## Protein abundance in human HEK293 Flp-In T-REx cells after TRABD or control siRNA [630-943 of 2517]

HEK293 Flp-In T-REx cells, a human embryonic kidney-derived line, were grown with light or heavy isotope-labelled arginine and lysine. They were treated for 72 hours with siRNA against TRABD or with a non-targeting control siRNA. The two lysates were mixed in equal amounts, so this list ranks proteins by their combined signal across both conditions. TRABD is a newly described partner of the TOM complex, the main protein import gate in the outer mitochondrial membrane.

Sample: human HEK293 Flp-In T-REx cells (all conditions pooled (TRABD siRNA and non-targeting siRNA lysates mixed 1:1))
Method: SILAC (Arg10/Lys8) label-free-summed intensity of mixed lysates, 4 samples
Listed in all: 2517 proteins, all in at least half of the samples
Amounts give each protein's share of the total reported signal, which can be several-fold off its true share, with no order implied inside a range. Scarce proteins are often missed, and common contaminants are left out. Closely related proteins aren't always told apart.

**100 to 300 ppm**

AAAS
ACAA2
ACTN1
ACTR1A
ACTR2
ADAR
ADH5
AGPS
AIMP1
AIMP2
AKR1A1
ALDH7A1
ANP32E
AP1B1
AP1M1
AP2B1
APMAP
ARCN1
ARF4
ARPC2
ATP5F1D
ATP5MF
ATP5MK
ATP6V1B2
ATXN10
ATXN2L
BAG2
BAG6
BCAP31
BCCIP
BLMH
BLVRA
BYSL
BZW1
CAPZA2
CCDC124
CD81
CDK7/DCLK3
CFL2
CHD4
CHORDC1
CKMT1A
CLIC4
CLPX
CLTA
CLUH
CMPK1
CNBP
CNN3
CNPY2
COLGALT1
COPG1
COPS3
COPS4
COX5B
COX7A2
CRKL
CSDE1
CSNK2A2
CTSD
CYC1
DAD1
DBI
DCTN1
DCTPP1
DDT/DDTL
DDX18
DDX27
DHCR24
DIAPH1
DIS3
DNAJA1
DNAJB1
DNAJC7
DNAJC8
DNM1L
DPYSL2
DPYSL3
DRG1
DSTN
DYNLRB1/DYNLRB2
EBNA1BP2
EDC4
EDF1
EEF1E1
EIF1
EIF1AX/EIF1AY
EIF3J
EIF4G2
EIF5
EIF5B
ELAC2
EMC1/ZNF655
ENO2
EPB41L2
EPHX1
ERP44
EWSR1/XPC
FARSA
FDFT1
FKBP1A
FKBP3
FTSJ3
FUBP3
GAR1
GATD3
GDI1
GEMIN5
GFPT1
GLOD4
GNL3
GPS1
GRB2
GTF2I
GTPBP4
H1-10
H1-3
H2AC18/H2AC20
HDLBP
HEATR1
HEXB
HK1
HM13
HMGA1
HMGB2
HMGB3
HNRNPK
HNRNPUL2
HP1BP3
HSD17B12
HSPA1L
HUWE1
IDE
IGF2BP3
IRS4
ISOC1
ISYNA1
JPT2
KCTD12
KIF5B
KRT19
LAMP1
LETM1
LMAN2
LUC7L2/FMC1
LUC7L3
MAPK1
MARCKSL1
MCTS1/MCTS2
ME2
METAP2
MOGS
MRTO4
MSH6
MTA2
MTREX
MYDGF
NAA15
NAMPT
NAP1L4
NAXE
NCAPD2
NCBP1
NDUFS1
NDUFS3
NME1
NMT1
NNT
NOC2L
NPM3
NSF
NUCKS1
NUDT19
NUDT21
NUDT5
NUP205
NUTF2
OXCT1
PABPN1/BCL2L2
PAFAH1B1
PAFAH1B2
PDAP1
PDCD11
PDHA1
PDHB
PDLIM1
PDXK
PELP1
PES1
PFDN1
PFDN2
PFDN5
PFDN6
PFKL
PGLS
PGRMC2
PHF5A
PIN1
PMPCB
POLR2B
PPM1G
PPP5C
PRDX5
PREP
PRMT1
PSIP1
PSMB4
PSMB5
PSMB7
PSMD1
PSMD14
PSMD7
PSMD8
PSME1
PSMF1
PSMG1
PSPC1
PTPA
RAB21
RAB2A/RAB2B
RAB5C
RAC1/RAC3/RAC2
RAD23B
RBBP7
RBM12
RBM25
RBM4/RBM4B
RBM42
RBM8A
RCN1
RDX
RECQL
RHOA
RNPEP
RPA1
RPA2
RPA3
RPS15
RPS27
RPS27A
RRM1
RRM2
RTN4
S100A11
SAR1A
SCAMP3
SDHB
SEC11A
SEC22B
SEC24C
SEC61A1
SF3B4
SH3GL1
SLC1A5
SLC25A1
SLC3A2
SLIRP
SMC3
SMU1
SNRPA
SNRPC
SNRPE
SNRPF
SNRPG/SNRPGP15
SORD
SRP68
SRP72
SRP9
SRPRB
SRRM1
SRSF10
SRSF11
STT3A
SUCLA2
SUGT1
SULT1A1/SULT1A2/SULT1A3
SURF4
SYAP1
TFRC
THOP1
THRAP3
TIMM13
TIMM44
TM9SF3
TMCO1
TMX1
TNPO3
TOMM40
TPM4
TRA2A
TRIM25
TRIP13
TSN
TXLNA
TXNDC12
TXNL1
TXNRD1
UBE2S
UHRF1
UQCRFS1/UQCRFS1P1
USP14
USP7
VAPA
VAT1
VBP1
VPS26A
VRK1
WDR36
WDR77
XPO7
XPOT
XRN2
YBX3
ZNF207